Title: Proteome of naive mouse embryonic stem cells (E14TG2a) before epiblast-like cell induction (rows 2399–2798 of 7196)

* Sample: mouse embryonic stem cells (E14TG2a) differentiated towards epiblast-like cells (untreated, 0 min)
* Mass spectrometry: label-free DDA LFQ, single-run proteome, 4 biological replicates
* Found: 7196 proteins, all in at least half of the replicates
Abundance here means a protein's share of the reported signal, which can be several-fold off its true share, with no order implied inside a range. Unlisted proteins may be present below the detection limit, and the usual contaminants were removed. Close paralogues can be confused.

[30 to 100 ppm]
* Acad8, Isobutyryl-CoA dehydrogenase, mitochondrial
* Acadvl, Very long-chain specific acyl-CoA dehydrogenase, mitochondrial
* Acat1, Acetyl-CoA acetyltransferase, mitochondrial
* Acot8, Acyl-coenzyme A thioesterase 8
* Acox3, Peroxisomal acyl-coenzyme A oxidase 3
* Actr1a, Alpha-centractin
* Acyp1, Acylphosphatase-1
* Add3, Gamma-adducin
* Adprs, ADP-ribosylhydrolase ARH3
* Agfg1, Arf-GAP domain and FG repeat-containing protein 1
* Ahdc1, Transcription factor Gibbin
* Aip, AH receptor-interacting protein
* Akap9, A kinase anchor protein 9
* Alkbh5, RNA demethylase ALKBH5
* Anapc2, Anaphase-promoting complex subunit 2
* Anapc7, Anaphase-promoting complex subunit 7
* Ankmy2, Ankyrin repeat and MYND domain-containing protein 2
* Anxa1, Annexin A1
* Apaf1, Apoptotic protease-activating factor 1
* Apmap, Adipocyte plasma membrane-associated protein
* Arf4, ADP-ribosylation factor 4
* Arf6, ADP-ribosylation factor 6
* Arfgap2, ADP-ribosylation factor GTPase-activating protein 2
* Arhgap35, Rho GTPase-activating protein 35
* Arhgap5, Rho GTPase-activating protein 5
* Arhgef18, Rho guanine nucleotide exchange factor 18
* Arl6ip1, ADP-ribosylation factor-like protein 6-interacting protein 1
* Armc8, Armadillo repeat-containing protein 8
* Armh3, Armadillo-like helical domain-containing protein 3
* Arpc5l, Actin-related protein 2/3 complex subunit 5-like protein
* Arvcf, Splicing regulator ARVCF
* As3mt, Arsenite methyltransferase
* Atad1, Outer mitochondrial transmembrane helix translocase
* Atl2, Atlastin-2
* Atp1b3, Sodium/potassium-transporting ATPase subunit beta-3
* Bag5, BAG family molecular chaperone regulator 5
* Bcam, Basal cell adhesion molecule
* Bcas3, BCAS3 microtubule associated cell migration factor
* Bid, BH3-interacting domain death agonist
* Blm, RecQ-like DNA helicase BLM
* Bpnt2, Golgi-resident adenosine 3',5'-bisphosphate 3'-phosphatase
* Brd3, Bromodomain-containing protein 3
* Carhsp1, Calcium-regulated heat stable protein 1
* Caskin2, Caskin-2
* Cast, Calpastatin
* Ccdc124, Coiled-coil domain-containing protein 124
* Ccdc22, Coiled-coil domain-containing protein 22
* Ccdc47, PAT complex subunit CCDC47
* Ccna2, Cyclin-A2
* Cd2bp2, CD2 antigen cytoplasmic tail-binding protein 2
* Cd63, CD63 antigen
* Cdca8, Borealin
* Cdk5rap2, CDK5 regulatory subunit-associated protein 2
* Cenpe, Centromere-associated protein E
* Cep192, Centrosomal protein 192
* Cfl2, Cofilin-2
* Chek1, Serine/threonine-protein kinase Chk1
* Chmp1b1, Charged multivesicular body protein 1B1
* Chmp3, Charged multivesicular body protein 3
* Chmp5, Charged multivesicular body protein 5
* Cltb, Clathrin light chain B
* Cmss1, Protein CMSS1
* Cnnm3, Metal transporter CNNM3
* Cnot11, CCR4-NOT transcription complex subunit 11
* Cnpy3, Protein canopy homolog 3
* Cog4, Conserved oligomeric Golgi complex subunit 4
* Cpsf4, Cleavage and polyadenylation specificity factor subunit 4
* Cpt2, Carnitine O-palmitoyltransferase 2, mitochondrial
* Crip2, Cysteine-rich protein 2
* Ctnna2, Catenin alpha-2
* Cwf19l2, CWF19-like protein 2
* Cybc1, Cytochrome b-245 chaperone 1
* Dag1, Dystroglycan 1
* Dars2, Aspartate--tRNA ligase, mitochondrial
* Dbr1, Lariat debranching enzyme
* Dcaf7, DDB1- and CUL4-associated factor 7
* Dcaf8, DDB1- and CUL4-associated factor 8
* Dcp1a, mRNA-decapping enzyme 1A
* Ddx31, ATP-dependent DNA helicase DDX31
* Ddx49, Probable ATP-dependent RNA helicase DDX49
* Ddx50, ATP-dependent RNA helicase DDX50
* Decr1, 2,4-dienoyl-CoA reductase [(3E)-enoyl-CoA-producing], mitochondrial
* Dhrs4, Dehydrogenase/reductase SDR family member 4
* Dhrs7b, Dehydrogenase/reductase SDR family member 7B
* Dhx16, Pre-mRNA-splicing factor ATP-dependent RNA helicase DHX16
* Dicer1, Endoribonuclease Dicer
* Dmap1, DNA methyltransferase 1-associated protein 1
* Dmd, Dystrophin
* Dnaaf10, Dynein axonemal assembly factor 10
* Dnajc10, DnaJ homolog subfamily C member 10
* Dnajc19, Mitochondrial import inner membrane translocase subunit TIM14
* Dnajc21, DnaJ homolog subfamily C member 21
* Dohh, Deoxyhypusine hydroxylase
* Dpf2, Zinc finger protein ubi-d4
* Dpp7, Dipeptidyl peptidase 2
* Dppa2, Developmental pluripotency-associated protein 2
* Dppa4, Developmental pluripotency-associated protein 4
* Dvl2, Segment polarity protein dishevelled homolog DVL-2
* Dynll2, Dynein light chain 2, cytoplasmic
* Eea1, Early endosome antigen 1
* Ehd4, EH domain-containing protein 4
* Ehhadh, Peroxisomal bifunctional enzyme
* Ephx1, Epoxide hydrolase 1
* Erc1, ELKS/Rab6-interacting/CAST family member 1
* Ermp1, Endoplasmic reticulum metallopeptidase 1
* Etfdh, Electron transfer flavoprotein-ubiquinone oxidoreductase, mitochondrial
* Exosc4, Exosome complex component RRP41
* Exosc9, Exosome complex component RRP45
* Fabp5, Fatty acid-binding protein 5
* Fam98a, Protein FAM98A
* Fhl1, Four and a half LIM domains protein 1
* Fkbp2, Peptidyl-prolyl cis-trans isomerase FKBP2
* Fnta, Protein farnesyltransferase/geranylgeranyltransferase type-1 subunit alpha
* Fto, Alpha-ketoglutarate-dependent dioxygenase FTO
* Gabarapl2, Gamma-aminobutyric acid receptor-associated protein-like 2
* Galt, Galactose-1-phosphate uridylyltransferase
* Gapvd1, GTPase-activating protein and VPS9 domain-containing protein 1
* Gclc, Glutamate--cysteine ligase catalytic subunit
* Gcsh, Glycine cleavage system H protein, mitochondrial
* Gemin2, Gem-associated protein 2
* Get4, Golgi to ER traffic protein 4 homolog
* Gfpt1, Glutamine--fructose-6-phosphate aminotransferase [isomerizing] 1
* Gins4, DNA replication complex GINS protein SLD5
* Git1, ARF GTPase-activating protein GIT1
* Gm2a, Ganglioside GM2 activator
* Gmppa, Mannose-1-phosphate guanylyltransferase regulatory subunit alpha
* Gna11, Guanine nucleotide-binding protein subunit alpha-11
* Gnai3, Guanine nucleotide-binding protein G(i) subunit alpha-3
* Golga3, Golgin subfamily A member 3
* Gorasp2, Golgi reassembly-stacking protein 2
* Gpam, Glycerol-3-phosphate acyltransferase 1, mitochondrial
* Gpn1, GPN-loop GTPase 1
* Gpt2, Alanine aminotransferase 2
* Gsk3b, Glycogen synthase kinase-3 beta
* Gtf2h2, General transcription factor IIH subunit 2
* Gtf3c3, General transcription factor IIIC, polypeptide 3
* Guk1, Guanylate kinase
* Haus4, HAUS augmin-like complex subunit 4
* Haus5, HAUS augmin-like complex subunit 5
* Heatr3, HEAT repeat-containing protein 3
* Hexim1, Protein HEXIM1
* Hook1, Protein Hook homolog 1
* Htatsf1, 17S U2 SnRNP complex component HTATSF1
* Igbp1, Immunoglobulin-binding protein 1
* Imp3, U3 small nucleolar ribonucleoprotein protein IMP3
* Ints2, Integrator complex subunit 2
* Iqgap3, IQ motif containing GTPase activating protein 3
* Itsn1, Intersectin-1
* Ivns1abp, Influenza virus NS1A-binding protein homolog
* Iws1, Protein IWS1 homolog
* Jag1, Protein jagged-1
* Jpt1, Jupiter microtubule associated homolog 1
* Kdm2b, Lysine-specific demethylase 2B
* Kifc5b, Kinesin-like protein
* Klc1, Kinesin light chain 1
* Kpna1, Importin subunit alpha-5
* Lamtor5, Ragulator complex protein LAMTOR5
* Larp4b, La-related protein 4B
* Lemd3, Inner nuclear membrane protein Man1
* Lhpp, Phospholysine phosphohistidine inorganic pyrophosphate phosphatase
* Lims1, LIM and senescent cell antigen-like-containing domain protein 1
* Lin28a, Protein lin-28 homolog A
* Lmna, Prelamin-A/C
* Lsm12, Protein LSM12
* Ltv1, Protein LTV1 homolog
* Lypla2, Acyl-protein thioesterase 2
* Man2b1, Lysosomal alpha-mannosidase
* Mapk14, Mitogen-activated protein kinase 14
* Mapk3, Mitogen-activated protein kinase 3
* Marcks, Myristoylated alanine-rich C-kinase substrate
* Marf1, Meiosis regulator and mRNA stability factor 1
* Mark2, Serine/threonine-protein kinase MARK2
* Mccc2, Methylcrotonoyl-CoA carboxylase beta chain, mitochondrial
* Mcm8, DNA helicase MCM8
* Med17, Mediator of RNA polymerase II transcription subunit 17
* Melk, Maternal embryonic leucine zipper kinase
* Memo1, Protein MEMO1
* Mettl1, tRNA (guanine-N(7)-)-methyltransferase
* Mfap1, Microfibrillar-associated protein 1
* Mia3, Transport and Golgi organization protein 1 homolog
* Mme, Neprilysin
* Mogs, Mannosyl-oligosaccharide glucosidase
* Morc2a, ATPase MORC2A
* Mpst, 3-mercaptopyruvate sulfurtransferase
* Mrpl15, Large ribosomal subunit protein uL15m
* Mrpl21, Large ribosomal subunit protein bL21m
* Mrpl3, Large ribosomal subunit protein uL3m
* Mrpl39, Large ribosomal subunit protein mL39
* Mrpl40, Large ribosomal subunit protein mL40
* Mrpl44, Large ribosomal subunit protein mL44
* Mrpl9, Large ribosomal subunit protein bL9m
* Mrps2, Small ribosomal subunit protein uS2m
* Mrps26, Small ribosomal subunit protein mS26
* Mrps34, Small ribosomal subunit protein mS34
* Mrps35, Small ribosomal subunit protein mS35
* Msi2, RNA-binding protein Musashi homolog 2
* Mtatp8, ATP synthase F(0) complex subunit 8
* Mtcl1, Microtubule cross-linking factor 1
* Mtnap1, Mitochondrial nucleoid-associated protein 1
* Mtpap, Poly(A) RNA polymerase, mitochondrial
* Mtss1, Protein MTSS 1
* Mycbp, c-Myc-binding protein
* Mycn, N-myc proto-oncogene protein
* Myo18a, Unconventional myosin-XVIIIa
* Myo6, Unconventional myosin-VI
* Myo9a, Unconventional myosin-IXa
* N4bp2, NEDD4-binding protein 2-like 2
* Naa40, N-alpha-acetyltransferase 40
* Nanp, N-acylneuraminate-9-phosphatase
* Napg, Gamma-soluble NSF attachment protein
* Ncapd3, Condensin-2 complex subunit D3
* Ncbp3, Nuclear cap-binding protein subunit 3
* Ncoa5, Nuclear receptor coactivator 5
* Ndc80, Kinetochore protein NDC80 homolog
* Ndufb4, NADH dehydrogenase [ubiquinone] 1 beta subcomplex subunit 4
* Ndufb5, NADH dehydrogenase [ubiquinone] 1 beta subcomplex subunit 5, mitochondrial
* Ndufb9, NADH dehydrogenase [ubiquinone] 1 beta subcomplex subunit 9
* Ndufc2, NADH dehydrogenase [ubiquinone] 1 subunit C2
* Ndufs8, NADH dehydrogenase [ubiquinone] iron-sulfur protein 8, mitochondrial
* Necap1, Adaptin ear-binding coat-associated protein 1
* Nedd8, Ubiquitin-like protein NEDD8
* Nepro, Nucleolus and neural progenitor protein
* Nipsnap2, Protein NipSnap homolog 2
* Nme1, Nucleoside diphosphate kinase A
* Nptn, Neuroplastin
* Nqo2, Ribosyldihydronicotinamide dehydrogenase [quinone]
* Nsmce3, Non-structural maintenance of chromosomes element 3 homolog
* Nt5c2, Cytosolic purine 5'-nucleotidase
* Nudt4, Diphosphoinositol polyphosphate phosphohydrolase 2
* Oard1, ADP-ribose glycohydrolase OARD1
* Ociad1, OCIA domain-containing protein 1
* Osbpl1a, Oxysterol-binding protein-related protein 1
* P3h1, Prolyl 3-hydroxylase 1
* Pam16, Mitochondrial import inner membrane translocase subunit TIM16
* Parp14, Protein mono-ADP-ribosyltransferase PARP14
* Parp2, Poly [ADP-ribose] polymerase 2
* Patz1, POZ (BTB) and AT hook containing zinc finger 1
* Paxip1, PAX-interacting protein 1
* Pbk, Lymphokine-activated killer T-cell-originated protein kinase
* Pccb, Propionyl-CoA carboxylase beta chain, mitochondrial
* Pcid2, PCI domain-containing protein 2
* Pdcd2, Programmed cell death protein 2
* Pdcl3, Phosducin-like protein 3
* Pfdn4, Prefoldin subunit 4
* Phaf1, Phagosome assembly factor 1
* Pias2, E3 SUMO-protein ligase PIAS2
* Pik3r4, Phosphoinositide 3-kinase regulatory subunit 4
* Pip4k2b, Phosphatidylinositol 5-phosphate 4-kinase type-2 beta
* Pip4k2c, Phosphatidylinositol 5-phosphate 4-kinase type-2 gamma
* Plod2, Procollagen-lysine,2-oxoglutarate 5-dioxygenase 2
* Pmvk, Phosphomevalonate kinase
* Pold3, DNA polymerase delta subunit 3
* Pole2, DNA polymerase epsilon subunit 2
* Polg, DNA polymerase subunit gamma-1
* Polr1d, DNA-directed RNA polymerases I and III subunit RPAC2
* Polr2d, DNA-directed RNA polymerase II subunit RPB4
* Polr2j, DNA-directed RNA polymerase II subunit RPB11
* Polr3a, DNA-directed RNA polymerase
* Polr3b, DNA-directed RNA polymerase III subunit RPC2
* Ppic, Peptidyl-prolyl cis-trans isomerase C
* Ppip5k2, Inositol hexakisphosphate and diphosphoinositol-pentakisphosphate kinase
* Ppp1r14b, Protein phosphatase 1 regulatory subunit 14B
* Ppp4r1, Serine/threonine-protein phosphatase 4 regulatory subunit 1
* Prc1, Protein regulator of cytokinesis 1
* Prcc, Papillary Renal Cell carcinoma (Translocation-associated)
* Preb, Guanine nucleotide-exchange factor SEC12
* Prkaca, cAMP-dependent protein kinase catalytic subunit alpha
* Prkag1, 5'-AMP-activated protein kinase subunit gamma-1
* Prmt3, Protein arginine N-methyltransferase 3
* Prmt7, Protein arginine N-methyltransferase 7
* Prpf38b, Pre-mRNA-splicing factor 38B
* Prrc2a, Protein PRRC2A
* Psmd9, 26S proteasome non-ATPase regulatory subunit 9
* Psrc1, Proline/serine-rich coiled-coil protein 1
* Ptms, Parathymosin
* Pura, Transcriptional activator protein Pur-alpha
* Pus10, tRNA pseudouridine synthase Pus10
* QNG1, Queuosine 5'-phosphate N-glycosylase/hydrolase
* Rab1b, Ras-related protein Rab-1B
* Rab5c, Ras-related protein Rab-5C
* Rab8a, Ras-related protein Rab-8A
* Rabep2, Rab GTPase-binding effector protein 2
* Racgap1, Rac GTPase-activating protein 1
* Rad51, DNA repair protein RAD51 homolog 1
* Ralb, Ras-related protein Ral-B
* Rbfox2/Rbfox1, RNA binding protein fox-1 homolog 2
* Rbm38/Rbm24, RNA-binding protein 38
* Rbm42, RNA-binding protein 42
* Rchy1, RING finger and CHY zinc finger domain-containing protein 1
* Recql5, ATP-dependent DNA helicase Q5
* Resf1, Retroelement silencing factor 1
* Rexo4, RNA exonuclease 4
* Riok3, Serine/threonine-protein kinase RIO3
* Rnf20, E3 ubiquitin-protein ligase BRE1A
* Rock1, Rho-associated protein kinase 1
* Rpe, Ribulose-phosphate 3-epimerase
* Rpp40, Ribonuclease P protein subunit p40
* Rprd2, Regulation of nuclear pre-mRNA domain-containing protein 2
* Rps6ka3, Ribosomal protein S6 kinase alpha-3
* Rras2, Ras-related protein R-Ras2
* S100a11, Protein S100-A11
* Safb2, Scaffold attachment factor B2
* Sap30, Histone deacetylase complex subunit SAP30
* Sap30bp, SAP30-binding protein
* Scaf11, SR-related CTD-associated factor 11
* Sccpdh, Saccharopine dehydrogenase-like oxidoreductase
* Sdf2l1, Stromal cell-derived factor 2-like protein 1
* Sec16a, Protein transport protein Sec16A
* Sec24a, Protein transport protein Sec24A
* Sec24b, SEC24 homolog B, COPII coat complex component
* Sec63, Translocation protein SEC63 homolog
* Setd1a, Histone-lysine N-methyltransferase SETD1A
* Sh3gl2, Endophilin-A1
* Slc29a1, Equilibrative nucleoside transporter 1
* Slc7a5, Large neutral amino acids transporter small subunit 1
* Slirp, SRA stem-loop-interacting RNA-binding protein, mitochondrial
* Slk, STE20-like serine/threonine-protein kinase
* Slu7, Pre-mRNA-splicing factor SLU7
* Smad4, Mothers against decapentaplegic homolog 4
* Smc5, Structural maintenance of chromosomes protein 5
* Snap23, Synaptosomal-associated protein 23
* Snrnp35, U11/U12 small nuclear ribonucleoprotein 35 kDa protein
* Sntb2, Beta-2-syntrophin
* Snx12, Sorting nexin-12
* Snx18, Sorting nexin-18
* Snx6, Sorting nexin-6
* Spc24, Kinetochore protein Spc24
* Spin1, Spindlin-1
* Spout1, 28S rRNA (uridine-N(3))-methyltransferase
* Sptlc1, Serine palmitoyltransferase 1
* Srbd1, S1 RNA-binding domain-containing protein 1
* Srek1, Splicing regulatory glutamine/lysine-rich protein 1
* Srgap2, SLIT-ROBO Rho GTPase-activating protein 2
* Srp19, Signal recognition particle 19 kDa protein
* Srp9, Signal recognition particle 9 kDa protein
* Stag2, Cohesin subunit SA-2
* Stam2, Signal transducing adapter molecule 2
* Stard9, StAR-related lipid transfer protein 9
* Stau1, Double-stranded RNA-binding protein Staufen homolog 1
* Strn3, Striatin-3
* Stt3b, Dolichyl-diphosphooligosaccharide--protein glycosyltransferase subunit STT3B
* Stx12, Syntaxin-12
* Supt4h1a/Supt4h1b, Transcription elongation factor SPT4-A
* Swi5, DNA repair protein SWI5 homolog
* Sycp3, Synaptonemal complex protein 3
* Tanc1, Protein TANC1
* Tdrp, Testis development-related protein
* Timm8a1, Mitochondrial import inner membrane translocase subunit Tim8 A
* Timm9, Mitochondrial import inner membrane translocase subunit Tim9
* Tiprl, TIP41-like protein
* Tkfc, Triokinase/FMN cyclase
* Tmtc3, Protein O-mannosyl-transferase TMTC3
* Tmx1, Thioredoxin-related transmembrane protein 1
* Toe1, Target of EGR1 protein 1
* Tor1aip2, Torsin-1A-interacting protein 2
* Trappc8, Trafficking protein particle complex 8
* Trmt10c, tRNA methyltransferase 10 homolog C
* Trmt61a, tRNA (adenine(58)-N(1))-methyltransferase catalytic subunit TRMT61A
* Trub2, Pseudouridylate synthase TRUB2, mitochondrial
* Tsen34, tRNA-splicing endonuclease subunit Sen34
* Tsnax, Translin-associated protein X
* Tst, Thiosulfate sulfurtransferase
* Ttc1, Tetratricopeptide repeat protein 1
* Ttc4, Tetratricopeptide repeat protein 4
* Ttn, Titin
* Tut4, Terminal uridylyltransferase 4
* Ube2q1, Ubiquitin-conjugating enzyme E2 Q1
* Ube2s, Ubiquitin-conjugating enzyme E2 S
* Ube2v2, Ubiquitin-conjugating enzyme E2 variant 2
* Ubl5, Ubiquitin-like protein 5
* Ublcp1, Ubiquitin-like domain-containing CTD phosphatase 1
* Ufc1, Ubiquitin-fold modifier-conjugating enzyme 1
* Ufd1, Ubiquitin recognition factor in ER-associated degradation protein 1
* Ulk1, Serine/threonine-protein kinase
* Unc45a, Protein unc-45 homolog A
* Uqcr10, Cytochrome b-c1 complex subunit 9
* Usp36, Ubiquitin carboxyl-terminal hydrolase 36
* Utf1, Undifferentiated embryonic cell transcription factor 1
* Vcpip1, Deubiquitinating protein VCPIP1
* Vps25, Vacuolar protein-sorting-associated protein 25
* Vps35l, VPS35 endosomal protein-sorting factor-like
* Vps36, Vacuolar protein-sorting-associated protein 36
* Washc4, WASH complex subunit 4
* Wasl, Actin nucleation-promoting factor WASL
* Ythdc1, YTH domain-containing protein 1
* Zbtb8os, Protein archease
* Zc3h4, Zinc finger CCCH domain-containing protein 4
* Zc3hc1, Zinc finger C3HC-type protein 1
* Zfand1, AN1-type zinc finger protein 1
* Zfc3h1, Zinc finger, C3H1-type containing
* Zfp292, Zinc finger protein 292
* Zfp975, Predicted gene, EG434179
* Znf106, Zinc finger protein 106
* Znf219, Zinc finger protein 219
* Znf462, Zinc finger protein 462
* Znf598, E3 ubiquitin-protein ligase ZNF598
* Znf706, Zinc finger protein 706
* Znrd2, Protein ZNRD2
* Zscan4c, Zinc finger and SCAN domain containing protein 4C
* Zzef1, Zinc finger ZZ-type and EF-hand domain-containing protein 1